## Metabolic enzymes in H-RAS G12V-transformed versus immortalized human TIG-3 fibroblasts (panel part 2)

Immortalized human TIG-3 fibroblasts, carrying hTERT and SV40 large and small T antigens, were transformed with the constitutively active H-RAS G12V oncogene. Selected metabolic enzymes were quantified by targeted MRM with heavy-isotope recombinant protein standards.

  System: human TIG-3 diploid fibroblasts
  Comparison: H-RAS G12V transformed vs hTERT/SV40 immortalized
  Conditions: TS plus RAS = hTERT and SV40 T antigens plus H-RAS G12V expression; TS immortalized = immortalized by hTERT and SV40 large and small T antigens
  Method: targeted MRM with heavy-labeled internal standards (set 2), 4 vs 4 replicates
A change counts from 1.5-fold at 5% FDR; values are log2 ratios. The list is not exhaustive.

Of 26 proteins compared, 3 were higher and 2 lower in “TS plus RAS” than in “TS immortalized”.

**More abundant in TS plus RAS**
  SQLE (Squalene monooxygenase) [Q14534]: +1.3, 4/4 agree
  ETNK1 (Ethanolamine kinase 1) [Q9HBU6]: +1.2, 4/4 agree
  LPCAT1 (Lysophosphatidylcholine acyltransferase 1) [Q8NF37]: +1.1, 4/4 agree

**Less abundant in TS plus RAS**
  TK1 (Thymidine kinase, cytosolic) [P04183]: -0.9, 4/4 agree
  SMPD4 (Sphingomyelin phosphodiesterase 4) [Q9NXE4]: -0.8, 4/4 agree

Several lipid-synthesis enzymes increase: SQLE of cholesterol synthesis 2.5-fold, ETNK1 of the phosphatidylethanolamine pathway 2.3-fold and LPCAT1 of phosphatidylcholine remodelling 2.1-fold. Thymidine kinase TK1 and the neutral sphingomyelinase SMPD4 decrease. The transformed cells are a single engineered line.